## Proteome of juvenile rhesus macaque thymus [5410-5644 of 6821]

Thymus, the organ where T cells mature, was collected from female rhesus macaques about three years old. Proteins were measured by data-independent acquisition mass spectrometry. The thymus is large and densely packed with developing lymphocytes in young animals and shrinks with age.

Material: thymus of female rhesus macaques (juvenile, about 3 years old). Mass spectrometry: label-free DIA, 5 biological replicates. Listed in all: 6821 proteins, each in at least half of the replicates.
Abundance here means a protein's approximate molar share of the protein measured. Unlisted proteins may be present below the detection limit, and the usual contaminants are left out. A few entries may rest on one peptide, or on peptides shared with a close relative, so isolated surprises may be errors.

| id | accession | protein | share (ppm) | detected in |
| --- | --- | --- | --- | --- |
| EGK_05886 | G7NBN3 | 7-dehydrocholesterol reductase | 3.9 | 5/5 |
| CBS | F7H3T2 | Cystathionine beta-synthase | 3.9 | 5/5 |
| EGK_18609 | F6RM61 | Uridine diphosphate glucose pyrophosphatase NUDT14 | 3.9 | 5/5 |
| F7HT67 | F7HT67 |  | 3.9 | 4/5 |
| LOC100427524 | F7BQW1 | Ficolin 2 | 3.9 | 5/5 |
| ATP6V1D | F7EFE2 | V-type proton ATPase subunit D | 3.9 | 5/5 |
| KANSL1L | G7N8T6 | Long-chain specific acyl-CoA dehydrogenase, mitochondrial | 3.9 | 5/5 |
| FTSJ3 | F7DBK9 | pre-rRNA processing protein FTSJ3 | 3.9 | 5/5 |
| INTS12 | A0A1D5QJ06 | Integrator complex subunit 12 | 3.9 | 5/5 |
| NIBAN2 | F6RB06 | Protein Niban 2 | 3.9 | 5/5 |
| EGK_09800 | G7NKB3 | Putative ribosome-binding factor A, mitochondrial | 3.9 | 4/5 |
| F7CVA5 | F7CVA5 |  | 3.9 | 5/5 |
| EGK_05685 | G7NAX7 | Uncharacterized protein | 3.9 | 5/5 |
| STYXL1 | A0A1D5QCI8 | Serine/threonine/tyrosine interacting like 1 | 3.9 | 5/5 |
| A0A1D5R5X6 | A0A1D5R5X6 |  | 3.9 | 5/5 |
| F7GHU8 | F7GHU8 |  | 3.9 | 5/5 |
| NDNL2 | F6UA39 | Melanoma-associated antigen G1 | 3.9 | 5/5 |
| F7C5U8 | F7C5U8 |  | 3.9 | 5/5 |
| SLC25A42 | F7CMR8 | Mitochondrial coenzyme A transporter SLC25A42 | 3.9 | 5/5 |
| ANKRD17 | H9F9K7 | Ankyrin repeat domain-containing protein 17 | 3.9 | 5/5 |
| CDCA8 | F7CYE4 | Borealin | 3.9 | 5/5 |
| PKP3 | F7CA43 | Plakophilin 3 | 3.9 | 5/5 |
| YOD1 | F6XIA9 | Ubiquitin thioesterase OTU | 3.9 | 5/5 |
| EDC3 | F7GKJ5 | Enhancer of mRNA-decapping protein 3 | 3.8 | 5/5 |
| CLEC16A | A0A1D5RF57 | C-type lectin domain containing 16A | 3.8 | 5/5 |
| C18orf8 | H9YZM4 | Regulator of MON1-CCZ1 complex | 3.8 | 5/5 |
| A0A1D5Q612 | A0A1D5Q612 |  | 3.8 | 5/5 |
| TNFAIP8L2 | F7AZH6 | Tumor necrosis factor alpha-induced protein 8-like protein 2 | 3.8 | 5/5 |
| EGK_06043 | G7NCH6 | Mitogen-activated protein kinase kinase kinase kinase | 3.8 | 5/5 |
| ETV6 | G7N675 | Transcription factor ETV6 | 3.8 | 5/5 |
| PLCG2 | F7GH26 | 1-phosphatidylinositol 4,5-bisphosphate phosphodiesterase gamma | 3.8 | 5/5 |
| PPFIBP1 | A0A1D5QWA2 | PPFIA binding protein 1 | 3.8 | 5/5 |
| FBXO6 | F7GZS6 | F-box protein 6 | 3.8 | 4/5 |
| F7H1N6 | F7H1N6 |  | 3.8 | 5/5 |
| RANBP6 | H9FSX5 | Ran-binding protein 6 | 3.8 | 5/5 |
| EGK_02655 | G7N2X9 | Unc-112-related protein 1 | 3.8 | 5/5 |
| EGK_14658 | G7MRE2 | E3 ubiquitin-protein ligase PPP1R11 | 3.8 | 5/5 |
| EGK_08845 | G7NJ62 | Microtubule-associated protein | 3.8 | 5/5 |
| HIP1 | A0A1D5QH84 | Huntingtin-interacting protein 1 | 3.8 | 5/5 |
| DOK1 | G7NAF3 | Docking protein 1 | 3.8 | 5/5 |
| A0A1D5Q602 | A0A1D5Q602 |  | 3.8 | 5/5 |
| GDAP2 | G7MG01 | Ganglioside-induced differentiation-associated protein 2 | 3.8 | 5/5 |
| F7HAV2 | F7HAV2 |  | 3.8 | 5/5 |
| PARP9 | A0A1D5R9M2 | Poly(ADP-ribose) polymerase family member 9 | 3.8 | 5/5 |
| FAM118A | G7N469 | Family with sequence similarity 118 member A | 3.8 | 5/5 |
| OSGEPL1 | G7N8H8 | N(6)-L-threonylcarbamoyladenine synthase | 3.8 | 5/5 |
| EGK_12331 | G7NQR4 | Peptidase S1 domain-containing protein | 3.8 | 5/5 |
| A0A1D5QQ98 | A0A1D5QQ98 |  | 3.8 | 5/5 |
| MEA1 | F7AP22 | Male-enhanced antigen 1 | 3.8 | 5/5 |
| KIF15 | F7FDS0 | Kinesin-like protein KIF15 | 3.8 | 5/5 |
| OMA1 | F7GC38 | Tumor-associated calcium signal transducer 2 | 3.8 | 5/5 |
| ZNF592 | F7CX13 | Zinc finger protein 592 | 3.8 | 5/5 |
| S100A13 | G7MDR8 | Protein S100-A13 | 3.8 | 5/5 |
| ADGRE5 | F6TY46 | Adhesion G protein-coupled receptor E5 | 3.8 | 5/5 |
| EGK_09567 | G7NKF8 | Collectin-12 | 3.8 | 5/5 |
| RSBN1L | H9FRB4 | Round spermatid basic protein 1-like protein | 3.8 | 5/5 |
| EGK_02841 | G7N3D0 | Ig-like domain-containing protein | 3.8 | 5/5 |
| SFXN2 | F7FUJ4 | Sidoreflexin | 3.8 | 5/5 |
| EGK_13433 | G7MNM0 | Protein sidekick-1 | 3.8 | 5/5 |
| ERAP2 | A0A1D5QYD9 | Aminopeptidase | 3.8 | 4/5 |
| F7HS50 | F7HS50 |  | 3.8 | 5/5 |
| F6WHG3 | F6WHG3 |  | 3.8 | 5/5 |
| EIF4ENIF1 | F6QCI4 | Eukaryotic translation initiation factor 4E nuclear import factor 1 | 3.8 | 5/5 |
| F6W8Q9 | F6W8Q9 |  | 3.8 | 5/5 |
| EGK_07620 | G7NFN4 | BAG family molecular chaperone regulator 1 | 3.8 | 5/5 |
| ASS1 | H9ESN2 | Argininosuccinate synthase | 3.8 | 5/5 |
| NPM3 | G7N0Z5 | Nucleoplasmin-3 | 3.8 | 4/5 |
| DDX31 | A0A1D5R3P5 | ATP-dependent RNA helicase | 3.8 | 5/5 |
| FAM168B | G7NB68 | Family with sequence similarity 168 member B | 3.8 | 5/5 |
| ORC2 | G7N8M5 | Origin recognition complex subunit 2 | 3.8 | 5/5 |
| ATXN2 | A0A1D5RA10 | Ataxin 2 | 3.8 | 5/5 |
| EGK_17669 | G7MY64 | Semaphorin-7A | 3.8 | 5/5 |
| A0A1D5RAY5 | A0A1D5RAY5 |  | 3.8 | 5/5 |
| CEP43 | A0A1D5QAQ0 | Centrosomal protein 43 | 3.8 | 5/5 |
| ARFRP1 | G7N417 | ADP-ribosylation factor-related protein 1 | 3.8 | 5/5 |
| LTN1 | F6SDK4 | E3 ubiquitin-protein ligase listerin | 3.8 | 5/5 |
| GPAA1 | F6X2H5 | Glycosylphosphatidylinositol anchor attachment 1 | 3.8 | 5/5 |
| F7G2S7 | F7G2S7 |  | 3.8 | 3/5 |
| LIPT2 | F6XJJ8 | Octanoyl-[acyl-carrier-protein]:protein N-octanoyltransferase LIPT2, mitochondrial | 3.8 | 5/5 |
| A0A1D5QGJ3 | A0A1D5QGJ3 |  | 3.8 | 5/5 |
| WDR6 | G7MIN9 | tRNA (34-2'-O)-methyltransferase regulator WDR6 | 3.8 | 5/5 |
| SNX29 | F6SDQ2 | Sorting nexin 29 | 3.8 | 5/5 |
| NMD3 | G7MJD6 | 60S ribosomal export protein NMD3 | 3.8 | 5/5 |
| A0A1D5RC85 | A0A1D5RC85 |  | 3.7 | 5/5 |
| A0A1D5QEV2 | A0A1D5QEV2 |  | 3.7 | 5/5 |
| MEX3C | A0A1D5Q5M4 | Mex-3 RNA binding family member C | 3.7 | 5/5 |
| KIF3A | F7BR30 | Kinesin-like protein | 3.7 | 5/5 |
| ADA2 | F7GX39 | Adenosine deaminase 2 | 3.7 | 5/5 |
| ARHGEF12 | A0A1D5Q9F3 | Rho guanine nucleotide exchange factor 12 | 3.7 | 5/5 |
| F7HP24 | F7HP24 |  | 3.7 | 5/5 |
| BANP | A0A1D5REK1 | Protein BANP | 3.7 | 5/5 |
| TAPBPL | F7BYS2 | CD27 antigen | 3.7 | 3/5 |
| IRF4 | F7A8U1 | Interferon regulatory factor 4 | 3.7 | 5/5 |
| CD248 | F6XNG5 | Endosialin | 3.7 | 5/5 |
| MAU2 | A0A1D5RCJ9 | MAU2 chromatid cohesion factor homolog | 3.7 | 5/5 |
| AGTRAP | A0A1D5REK8 | Angiotensin II receptor associated protein | 3.7 | 5/5 |
| DAG1 | F6RU72 | Dystroglycan 1 | 3.7 | 5/5 |
| F7GTZ5 | F7GTZ5 |  | 3.7 | 5/5 |
| WDFY1 | G7N920 | WD repeat and FYVE domain-containing protein 1 | 3.7 | 5/5 |
| FAM221A | A0A1D5Q0P3 | Protein FAM221A | 3.7 | 5/5 |
| ZNF687 | F6Z211 | Zinc finger protein 687 | 3.7 | 5/5 |
| A0A1D5Q7A0 | A0A1D5Q7A0 |  | 3.7 | 3/5 |
| A0A1D5RB05 | A0A1D5RB05 |  | 3.7 | 5/5 |
| MTRF1L | H9FW31 | Peptide chain release factor 1-like, mitochondrial | 3.7 | 5/5 |
| G7N1K1 | G7N1K1 |  | 3.7 | 5/5 |
| A0A1D5Q4T1 | A0A1D5Q4T1 |  | 3.7 | 5/5 |
| A0A0H4LDV5 | A0A0H4LDV5 | Immunglobulin light chain variable region | 3.7 | 5/5 |
| F7DTX8 | F7DTX8 |  | 3.7 | 4/5 |
| BCL9L | F7HLU1 | BCL9 like | 3.7 | 4/5 |
| PIK3R4 | H9FTP6 | Phosphoinositide 3-kinase regulatory subunit 4 | 3.7 | 5/5 |
| A0A1D5QA61 | A0A1D5QA61 |  | 3.7 | 5/5 |
| CRABP2 | F7AFL8 | Cellular retinoic acid-binding protein 2 | 3.7 | 5/5 |
| A0A1D5QE88 | A0A1D5QE88 |  | 3.7 | 4/5 |
| F7HK15 | F7HK15 |  | 3.7 | 5/5 |
| TAF2 | F7GSG6 | Transcription initiation factor TFIID subunit 2 | 3.7 | 5/5 |
| CDC27 | F6Y783 | Cell division cycle protein 27 homolog | 3.7 | 5/5 |
| RSBN1 | F7DVS5 | Round spermatid basic protein 1 | 3.7 | 5/5 |
| A0A1D5Q311 | A0A1D5Q311 |  | 3.7 | 5/5 |
| PRDM10 | A0A1D5QP48 | PR domain zinc finger protein 10 | 3.7 | 5/5 |
| ZNF609 | A0A1D5QKA5 | Zinc finger protein 609 | 3.7 | 5/5 |
| SEPSECS | F7G5F9 | O-phosphoseryl-tRNA(Sec) selenium transferase | 3.7 | 5/5 |
| EGK_02838 | G7N3C7 | Ig-like domain-containing protein | 3.7 | 5/5 |
| EGK_10759 | G7NMY2 | Vasodilator-stimulated phosphoprotein | 3.7 | 3/5 |
| A0A1D5QUR5 | A0A1D5QUR5 |  | 3.7 | 3/5 |
| TSEN34 | F7H3C1 | tRNA-splicing endonuclease subunit Sen34 | 3.7 | 5/5 |
| EFEMP1 | G7NA36 | EGF-containing fibulin-like extracellular matrix protein 1 | 3.7 | 5/5 |
| LOC713553 | G7NC45 | RNA binding motif protein 4B | 3.7 | 5/5 |
| F7H795 | F7H795 |  | 3.7 | 5/5 |
| FKBP9 | A0A1D5QGK8 | peptidylprolyl isomerase | 3.7 | 5/5 |
| A0A0U3S5D0 | A0A0U3S5D0 | LAIR1 | 3.7 | 3/5 |
| ESAM | F6THA2 | Endothelial cell-selective adhesion molecule | 3.7 | 5/5 |
| EGK_06710 | G7NEE6 | PHD-type domain-containing protein | 3.7 | 5/5 |
| RNF123 | G7ML89 | E3 ubiquitin-protein ligase RNF123 | 3.7 | 5/5 |
| PARP2 | F7GE72 | Poly [ADP-ribose] polymerase | 3.7 | 5/5 |
| CASK | A0A1D5QVF6 | Peripheral plasma membrane protein CASK | 3.7 | 5/5 |
| A0A1D5Q2S6 | A0A1D5Q2S6 | CA052 protein | 3.7 | 4/5 |
| CARD11 | F7F9N9 | Caspase recruitment domain family member 11 | 3.7 | 5/5 |
| FAM76A | A0A1D5QXM5 | Family with sequence similarity 76 member A | 3.7 | 4/5 |
| Mamu-E | A5Z1S7 | MHC class I antigen | 3.7 | 5/5 |
| EGK_12623 | G7NQF5 | Non-structural maintenance of chromosomes element 1 homolog | 3.6 | 5/5 |
| F7BG53 | F7BG53 |  | 3.6 | 4/5 |
| F6ZWZ7 | F6ZWZ7 |  | 3.6 | 5/5 |
| CCNL2 | F7EZN4 | Cyclin L2 | 3.6 | 5/5 |
| TIAM1 | A0A1D5Q8B9 | TIAM Rac1 associated GEF 1 | 3.6 | 5/5 |
| METTL1 | F7H363 | tRNA (guanine-N(7)-)-methyltransferase | 3.6 | 5/5 |
| PRMT7 | F6WWN3 | Protein arginine N-methyltransferase | 3.6 | 5/5 |
| HSPBAP1 | F6ZF41 | HSPB1-associated protein 1 | 3.6 | 5/5 |
| F7FPV8 | F7FPV8 | Kringle domain-containing protein | 3.6 | 4/5 |
| A0A1D5Q3Z4 | A0A1D5Q3Z4 |  | 3.6 | 5/5 |
| KIN | F7HJZ5 | DNA/RNA-binding protein KIN17 | 3.6 | 5/5 |
| STAB1 | F7H961 | Stabilin-1 | 3.6 | 5/5 |
| A0A1D5QY08 | A0A1D5QY08 |  | 3.6 | 5/5 |
| A0A1D5QZ30 | A0A1D5QZ30 |  | 3.6 | 5/5 |
| ITSN1 | F7AQM3 | Intersectin-1 | 3.6 | 5/5 |
| CNBP | H9ZDA4 | CCHC-type zinc finger nucleic acid binding protein | 3.6 | 4/5 |
| A0A1D5QTA7 | A0A1D5QTA7 |  | 3.6 | 4/5 |
| CWC25 | F7GZY8 | CWC25 spliceosome associated protein homolog | 3.6 | 5/5 |
| YME1L1 | F7FYV3 | ATP-dependent zinc metalloprotease YME1L1 | 3.6 | 5/5 |
| IRF9 | G7MX63 | Interferon regulatory factor 9 | 3.6 | 5/5 |
| ACBD6 | A0A1D5QZY3 | Acyl-CoA-binding domain-containing protein 6 | 3.6 | 5/5 |
| TRIM47 | F7HF49 | E3 ubiquitin-protein ligase TRIM47 | 3.6 | 5/5 |
| F7AHN7 | F7AHN7 |  | 3.6 | 5/5 |
| CD8B | A0A1D5Q1Z9 | CD8 subunit beta | 3.6 | 5/5 |
| NHERF2 | A0A1D5QB01 | Na(+)/H(+) exchange regulatory cofactor NHE-RF | 3.6 | 5/5 |
| SUV39H1 | F6X1Z9 | Histone-lysine N-methyltransferase | 3.6 | 5/5 |
| DENND10 | H9EVJ4 | DENN domain containing 10 | 3.6 | 5/5 |
| LPP | A0A1D5RF40 | LIM domain containing preferred translocation partner in lipoma | 3.6 | 3/5 |
| CDH5 | F7DX07 | Cadherin 5 | 3.6 | 5/5 |
| A0A1D5QWL9 | A0A1D5QWL9 |  | 3.6 | 3/5 |
| CRYBG1 | F7HIP5 | Crystallin beta-gamma domain containing 1 | 3.6 | 5/5 |
| WDR7 | G7NKR6 | WD repeat-containing protein 7 | 3.6 | 5/5 |
| EGK_14773 | G7MRP2 | Retinoid X receptor beta | 3.6 | 5/5 |
| IDO1 | F6SGT6 | Indoleamine 2,3-dioxygenase 1 | 3.6 | 5/5 |
| MELTF | F6VPZ9 | Melanotransferrin | 3.6 | 4/5 |
| A0A1D5RCQ1 | A0A1D5RCQ1 |  | 3.6 | 5/5 |
| ATRX | F6UJ05 | Transcriptional regulator ATRX | 3.6 | 5/5 |
| URB2 | F6YMV8 | URB2 ribosome biosis homolog | 3.6 | 5/5 |
| PAXIP1 | F7HGD4 | PAX-interacting protein 1 | 3.6 | 4/5 |
| OTUD4 | A0A1D5QKQ9 | OTU domain-containing protein 4 | 3.6 | 5/5 |
| MAST4 | A0A1D5R156 | non-specific serine/threonine protein kinase | 3.6 | 5/5 |
| ACTR5 | F7FIN2 | Actin-related protein 5 | 3.6 | 5/5 |
| F7A4L9 | F7A4L9 |  | 3.6 | 5/5 |
| EGK_20633 | A0A1D5QWF8 | Histone deacetylase | 3.6 | 5/5 |
| DNAJC5 | F7F948 | DnaJ homolog subfamily C member 5 | 3.6 | 5/5 |
| EGK_05961 | G7NC50 | Cathepsin F | 3.6 | 4/5 |
| F7GAS4 | F7GAS4 |  | 3.6 | 5/5 |
| GTF2E2 | F6YR60 | Transcription initiation factor IIE subunit beta | 3.6 | 5/5 |
| VCAN | F7C5T5 | Versican core protein | 3.6 | 5/5 |
| GPT2 | F7FK03 | alanine transaminase | 3.6 | 3/5 |
| ACTR6 | F7HDC6 | Actin-related protein 6 | 3.6 | 5/5 |
| A0A0H4LDU1 | A0A0H4LDU1 | Immunglobulin light chain variable region | 3.6 | 5/5 |
| ITK | F7GS57 | Tyrosine-protein kinase | 3.6 | 4/5 |
| EPM2A | A0A1D5QSJ5 | EPM2A glucan phosphatase, laforin | 3.6 | 5/5 |
| INTS4 | F6R657 | Integrator complex subunit 4 | 3.6 | 5/5 |
| MAP7D3 | A0A1D5R7W9 | MAP7 domain containing 3 | 3.6 | 4/5 |
| CERS6 | F7CYG3 | Ceramide synthase 6 | 3.6 | 5/5 |
| SETDB1 | F7E6H0 | SET domain bifurcated histone lysine methyltransferase 1 | 3.6 | 5/5 |
| EGK_20925 | G7NRE6 | Suppressor of hairy wing-like protein 3 | 3.6 | 5/5 |
| EGK_13567 | G7MNX6 | PRKR-interacting protein 1 | 3.6 | 5/5 |
| TRMT6 | F6RWA5 | tRNA (adenine(58)-N(1))-methyltransferase non-catalytic subunit TRM6 | 3.6 | 5/5 |
| EGK_05431 | G7NAB0 | U3 small nucleolar ribonucleoprotein protein MPP10 | 3.6 | 5/5 |
| ANAPC2 | F7G3J3 | Anaphase-promoting complex subunit 2 | 3.6 | 5/5 |
| F7EE00 | F7EE00 |  | 3.6 | 3/5 |
| DDX24 | F7BWF7 | ATP-dependent RNA helicase | 3.6 | 5/5 |
| F6PP78 | F6PP78 |  | 3.6 | 5/5 |
| MAP3K4 | F6PR13 | Mitogen-activated protein kinase kinase kinase 4 | 3.6 | 4/5 |
| SKIC3 | F7DAC0 | Superkiller complex protein 3 | 3.6 | 5/5 |
| URI1 | A0A1D5QYH3 | Protein NNX3 | 3.6 | 5/5 |
| A0A1D5R909 | A0A1D5R909 |  | 3.6 | 5/5 |
| NCAM1 | A0A1D5Q8J7 | Neural cell adhesion molecule 1 | 3.5 | 3/5 |
| UNK | F7GKT1 | RING finger protein unkempt homolog | 3.5 | 5/5 |
| NDUFAF8 | G7NH88 | NADH:ubiquinone oxidoreductase complex assembly factor 8 | 3.5 | 5/5 |
| F6W422 | F6W422 |  | 3.5 | 4/5 |
| ENOSF1 | F6ZR44 | Mitochondrial enolase superfamily member 1 | 3.5 | 5/5 |
| POLG2 | F7A977 | DNA polymerase subunit gamma-2 | 3.5 | 5/5 |
| CHD8 | F6VDD8 | Chromodomain-helicase-DNA-binding protein 8 | 3.5 | 5/5 |
| NMI | I0FJN3 | N-myc and STAT interactor | 3.5 | 5/5 |
| ELL | I0FVE9 | RNA polymerase II elongation factor ELL | 3.5 | 5/5 |
| SMYD3 | H9ETM0 | Histone-lysine N-methyltransferase SMYD3 | 3.5 | 5/5 |
| F7BXC4 | F7BXC4 |  | 3.5 | 5/5 |
| RABEPK | F6U1D0 | Rab9 effector protein with kelch motifs | 3.5 | 5/5 |
| ACOX3 | G7MSH1 | Acyl-coenzyme A oxidase | 3.5 | 5/5 |
| TPPP | F6YD17 | Tubulin polymerization-promoting protein | 3.5 | 5/5 |
| A0A1D5QZD8 | A0A1D5QZD8 |  | 3.5 | 3/5 |
| TUT1 | F7HMM6 | Speckle targeted PIP5K1A-regulated poly(A) polymerase | 3.5 | 5/5 |
| A0A1D5QQJ5 | A0A1D5QQJ5 |  | 3.5 | 5/5 |
| ERCC2 | A0A1D5QFH3 | General transcription and DNA repair factor IIH helicase subunit XPD | 3.5 | 5/5 |
| HGFAC | F7DH19 | Hepatocyte growth factor activator serine protease | 3.5 | 5/5 |
| A0A1D5Q5K1 | A0A1D5Q5K1 |  | 3.5 | 4/5 |
| A0A1D5R7J8 | A0A1D5R7J8 |  | 3.5 | 5/5 |
| SLC11A1 | F7DV44 | protein-serine/threonine phosphatase | 3.5 | 5/5 |
| CC2D1A | F7HU03 | Coiled-coil and C2 domain-containing protein 1A | 3.5 | 5/5 |
| MRPS33 | F7HBG1 | Small ribosomal subunit protein mS33 | 3.5 | 5/5 |
| SETD3 | F7DAH4 | protein-histidine N-methyltransferase | 3.5 | 5/5 |
| CD83 | F6WX37 | CD83 antigen | 3.5 | 5/5 |